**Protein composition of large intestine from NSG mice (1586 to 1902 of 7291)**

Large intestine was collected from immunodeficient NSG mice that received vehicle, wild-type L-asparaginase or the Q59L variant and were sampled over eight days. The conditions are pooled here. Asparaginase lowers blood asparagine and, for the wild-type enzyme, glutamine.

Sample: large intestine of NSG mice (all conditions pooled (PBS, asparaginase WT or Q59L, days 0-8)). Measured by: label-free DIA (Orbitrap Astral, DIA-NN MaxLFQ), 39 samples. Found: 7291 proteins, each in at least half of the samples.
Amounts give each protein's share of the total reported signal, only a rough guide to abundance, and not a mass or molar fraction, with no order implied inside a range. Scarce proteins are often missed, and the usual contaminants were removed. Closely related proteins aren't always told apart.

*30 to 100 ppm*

- Aamdc
- Abca12
- Abcf1
- Abhd11
- Acad10
- Acad8
- Acsl1
- Acyp2
- Ado
- Agl
- Ago1
- Aip
- Alcam
- Aldoc
- Ano10
- Anxa13
- Ap1s1
- Ap3b1
- Apmap
- Apoo
- Appl1
- Appl2
- Aqp4
- Arfgap3
- Arl3
- Arpc1a
- Arrb1
- Asb6
- Asph
- Atp6ap2
- Atp6v0a1
- Atp6v0d1
- Atp6v1f
- B3galt5
- Baiap2l1
- Bax
- Bin1
- Ca4
- Camk1
- Cant1
- Cap2
- Casp6
- Casp7
- Cbr3
- Cd109
- Clip1
- Clns1a
- Cluh
- Col6a5
- Cops2
- Cops3
- Cops5
- Cox7a2l
- Cp
- Cpd
- Cse1l
- Csrp2
- Cstf2
- Ctsa
- Cul3
- Cul4a
- Cyp2s1
- Cystm1
- Dag1
- Dbn1
- Dcxr
- Ddi2
- Ddx21
- Ddx46
- Dhrs1
- Dhrs7
- Diaph1
- Dkc1
- Dnaja1
- Drg1
- Dtna
- Dync1li2
- Echdc1
- Eea1
- Eif1ax
- Eif2a
- Eif4g2
- Eif5b
- Eipr1
- Enpep
- Epb41l3
- Ephx2
- Eps8
- Eps8l2
- Eps8l3
- Ergic1
- Ero1a
- Etf1
- Fabp2
- Fam98b
- Farp1
- Fcgr2
- Fetub
- Fgg
- Filip1l
- Flii
- Fubp3
- G3bp2
- Gbe1
- Gcdh
- Gda
- Ggt5
- Gimap4
- Glb1
- Gls
- Glul
- Gmfb
- Gmppa
- Gmpr
- Gnao1
- Golga2
- Golga4
- Gpt
- Gsdme
- Gsta1
- Guk1
- Hars2
- Heph
- Hexa
- Hexim1
- Hk2
- Hmga1
- Hnrnpdl
- Hnrnpul1
- Hsd17b2
- Hsdl2
- Htra2
- Ifit1
- Igfbp7
- Ik
- Il1rn
- Irf2bp2
- Ist1
- Itga6
- Itih1
- Kctd12
- Kdm1a
- Kpna3
- Ktn1
- Lancl1
- Larp1
- Lars2
- Lbr
- Ldlr
- Lrrc47
- Lsm4
- Luc7l2
- Macf1
- Magohb
- Man2a1
- Map1a
- Map2k1
- Map2k4
- Mapt
- Mark2
- Matr3
- Mccc1
- Mcm5
- Mdp1
- Mecp2
- Mecr
- Mia2
- Mical1
- Micu2
- Mlec
- Mob1b/Mob1a
- Mrpl10
- Mrpl15
- Mrpl24
- Mrpl39
- Mrpl40
- Mrpl50
- Msh2
- Mta2
- Mthfd1l
- Mtnd4
- Mybbp1a
- Myo1b
- Myo1e
- Naa15
- Nasp
- Nckap1
- Ndrg1
- Ndrg3
- Neu1
- Niban2
- Nit1
- Nit2
- Nkapd1
- Nln
- Nmral1
- Nmt1
- Nop56
- Nqo1
- Nsun2
- Nudcd1
- Nudt19
- Nudt4
- Nup98
- Oas1a
- Ocln
- Ormdl2
- Ostf1
- Oxsr1
- Pafah1b3
- Pakap
- Pam
- Paox
- Pawr
- Pcp4
- Pdcd4
- Pde5a
- Pdhx
- Pef1
- Pepd
- Pgm3
- Pgrmc1
- Picalm
- Pin1
- Pitrm1
- Pmpca
- Pof1b
- Pofut1
- Polr1d
- Pon3
- Ppih
- Ppp1cc
- Preb
- Prkar1a
- Prkcd
- Prmt5
- Psmc6
- Psmd8
- Psmd9
- Ptgr2
- Rab25
- Rad23a
- Raly
- Ranbp2
- Rbm14
- Rbm25
- Rbm39
- Rbm47
- Rbp2
- Rbpms
- Rgs10
- Rida
- Rpl18a
- Rps24
- Sart3
- Scly
- Sdr39u1
- Septin6
- Sf3a2
- Sfxn1
- Slc25a13
- Slc25a35
- Slc26a2
- Slc26a3
- Slc33a1
- Slc35a1
- Slc35a2
- Slc3a2
- Slc4a4
- Smc1a
- Snap23
- Snrpa
- Snx4
- Spint2
- Sra1
- Src
- Srrt
- Ssrp1
- St14
- St6galnac6
- Stoml2
- Stt3b
- Stxbp3
- Sugt1
- Tax1bp3
- Tbca
- Tbrg4
- Tecr
- Tha1
- Tial1
- Timm44
- Timm50
- Tln2
- Tmem126a
- Tnpo1
- Tom1l2
- Tradd
- Trim16
- Triobp
- Tsc22d1
- Ttr
- Ube3a
- Ubqln1
- Ugt1a1
- Uqcc3
- Usp14
- Usp31
- Vamp8
- Vcan
- Vps25
- Vtn
- Wasl
- Wdr12
- Xrcc5
- Xrcc6
- Ybx3
- Ythdf3